Sus scrofa ArfGAP with GTPase domain, ankyrin repeat and PH domain 1 (AGAP1)

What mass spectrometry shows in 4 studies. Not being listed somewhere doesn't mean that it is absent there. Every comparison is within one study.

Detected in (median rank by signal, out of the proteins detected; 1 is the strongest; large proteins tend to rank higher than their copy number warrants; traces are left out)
  pituitary gland; #2500 of 6400 (1 study)
  cerebral cortex; #2100 of 4600 (1 study)
  pancreas; #2700 of 6500 (2 studies, 2600 to 2900)
  caudate nucleus; #3000 of 5100 (1 study)